**algQ, Transcriptional regulatory protein AlgQ in Pseudomonas aeruginosa**

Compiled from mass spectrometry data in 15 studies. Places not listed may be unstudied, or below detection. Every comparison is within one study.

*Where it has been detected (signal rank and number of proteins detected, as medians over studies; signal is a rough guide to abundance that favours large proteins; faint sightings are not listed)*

- cultured cells | no. 1400 of 2800 (13 studies, middle half 1000 to 1500)
- cultured cells (Pseudomonas aeruginosa with Pseudomonas phage phiKZ) | no. 2300 of 3300 (1 study)

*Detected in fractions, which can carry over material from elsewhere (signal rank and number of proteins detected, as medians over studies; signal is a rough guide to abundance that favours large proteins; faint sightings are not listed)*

- cultured cells, membranes | no. 1100 of 3600 (1 study)

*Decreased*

- carbenicillin (4 h) vs untreated 4 h control [Pseudomonas aeruginosa clinical isolate LESB58 grown in cation-adjusted Mueller-Hinton broth]: 1.5x (n=4)

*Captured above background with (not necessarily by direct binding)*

- heme probe IW02 vs DMSO [probe-labelled, biotin-enriched proteins from Pseudomonas aeruginosa PAO1 cells]: 3.3x (n=4)
- heme probe IW28 vs DMSO [probe-labelled, biotin-enriched proteins from Pseudomonas aeruginosa PAO1 cells]: 2.9x (n=4)